**Ear skin lipids in Fads2 knockout versus wild-type mice, positive ion mode**

Fads2 encodes delta-6 desaturase, the first enzyme in the pathway that makes arachidonic acid, EPA and DHA from dietary 18-carbon polyunsaturated fatty acids. Ear tissue from male C57BL/6J mice lacking Fads2 was compared with that of wild-type mice. Lipids were measured by reversed-phase LC-MS/MS in positive ion mode and annotated with MS-DIAL.

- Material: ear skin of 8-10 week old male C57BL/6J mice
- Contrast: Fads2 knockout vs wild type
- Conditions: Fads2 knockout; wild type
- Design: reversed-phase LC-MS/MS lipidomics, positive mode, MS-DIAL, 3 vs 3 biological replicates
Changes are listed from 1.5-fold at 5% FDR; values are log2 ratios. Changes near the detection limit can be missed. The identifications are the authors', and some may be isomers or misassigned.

Of 724 compounds compared, 31 were higher and 49 lower in “Fads2 knockout” than in “wild type”.

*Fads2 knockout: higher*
- PE P-16:0/20:3  +1.7, 3/3 agree
- PI 40:5  +1.6, 3/3 agree
- PE P-16:0/20:5  +1.6, 3/3 agree
- PE P-18:0/20:3  +1.6, 3/3 agree
- PI 36:2  +1.2, 3/3 agree
- PC O-34:3  +1.1, 3/3 agree
- PI 38:2  +1.1, 3/3 agree
- PE P-16:0/18:2  +1.1, 3/3 agree
- PE 40:5  +1.0, 3/3 agree
- PE P-15:0/18:2  +1.0, 3/3 agree
- DG 18:0_22:5  +0.9, 3/3 agree
- PC O-36:3  +0.9, 3/3 agree
- PC 42:4  +0.9, 3/3 agree
- PC 30:2  +0.9, 3/3 agree
- PI 32:1  +0.9, 3/3 agree
- PE 16:1_16:1  +0.8, 3/3 agree
- PI 34:3  +0.8, 3/3 agree
- PE P-18:1/22:5  +0.8, 3/3 agree
- DG 14:1_14:1  +0.8, 3/3 agree
- PE 16:1_18:2  +0.8, 3/3 agree
- PS 40:5  +0.8, 3/3 agree
- PC 16:1_18:2  +0.8, 3/3 agree
- DG 16:1_18:1  +0.8, 3/3 agree
- PI 36:3  +0.8, 3/3 agree
- PS 36:3  +0.7, 3/3 agree
- PS 34:2  +0.7, 3/3 agree
- PE 18:0_18:2  +0.7, 3/3 agree
- NAE 14:0  +0.7, 3/3 agree
- PC O-38:8  +0.7, 3/3 agree
- DG 14:1_16:1  +0.7, 3/3 agree
- PI 34:2  +0.6, 3/3 agree

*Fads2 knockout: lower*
- PC 18:0_20:3  -2.5, 3/3 agree
- PS 38:3  -2.4, 3/3 agree
- PC 18:0_20:4  -2.4, 3/3 agree
- PC 16:0_20:4  -2.1, 3/3 agree
- TG 18:2_22:6_22:6  -2.1, 3/3 agree
- CAR 20:4  -2.0, 3/3 agree
- PE 42:4  -1.9, 3/3 agree
- PC O-36:5  -1.9, 3/3 agree
- LPC 20:4  -1.8, 3/3 agree
- PE 44:4  -1.8, 3/3 agree
- LPE 20:4  -1.7, 3/3 agree
- PE P-18:0/22:4  -1.7, 3/3 agree
- PE P-16:0/22:4  -1.7, 3/3 agree
- NAE 18:3  -1.7, 3/3 agree
- PC O-40:10  -1.7, 3/3 agree
- PC 39:4  -1.6, 3/3 agree
- PE P-15:0/20:4  -1.6, 3/3 agree
- PE P-18:0/20:4  -1.6, 3/3 agree
- PE 18:2_18:2  -1.6, 3/3 agree
- TG 18:2_20:5_22:6  -1.5, 3/3 agree
- PE P-16:0/20:4  -1.5, 3/3 agree
- PE P-20:0/20:4  -1.5, 3/3 agree
- PE P-17:0/20:4  -1.5, 3/3 agree
- PE 18:0_20:4  -1.5, 3/3 agree
- DG 16:0_20:4  -1.5, 3/3 agree
- TG 18:1_20:5_22:6  -1.5, 3/3 agree
- PE 40:4  -1.4, 3/3 agree
- TG 18:1_22:6_22:6  -1.4, 3/3 agree
- TG 18:2_18:3_22:6  -1.3, 3/3 agree
- PC O-36:4  -1.2, 3/3 agree
- TG 18:1_18:2_22:6  -1.2, 3/3 agree
- PE 38:4  -1.2, 3/3 agree
- TG 18:2_18:2_22:6  -1.2, 3/3 agree
- TG 18:1_18:2_22:2  -1.1, 3/3 agree
- PI 37:4  -1.0, 3/3 agree
- PE 18:1_20:4  -1.0, 3/3 agree
- PI 36:4  -1.0, 3/3 agree
- TG 18:2_20:3_22:6  -1.0, 3/3 agree
- PC O-38:5  -0.9, 3/3 agree
- TG 16:0_18:1_24:5  -0.9, 3/3 agree
- PC 36:5  -0.9, 3/3 agree
- TG 22:1_18:2_18:2  -0.9, 3/3 agree
- TG 16:0_18:1_22:6  -0.9, 3/3 agree
- PC 37:4  -0.9, 3/3 agree
- NAE 20:3  -0.9, 3/3 agree
- DG 18:0_20:4  -0.8, 3/3 agree
- PC 38:5  -0.7, 3/3 agree
- PE P-16:1/22:2  -0.7, 3/3 agree
- PI 38:4  -0.6, 3/3 agree

Arachidonate-containing lipids decline, including PC 18:0_20:4, LPC 20:4 and a series of plasmalogen PE with 20:4 or 22:4 chains. DHA-rich triglycerides such as TG 18:2_22:6_22:6 also fall. Plasmalogens annotated with 20:3 or 20:5 rise, which may reflect unusual isomers that this method cannot tell apart from the usual n-6 and n-3 forms.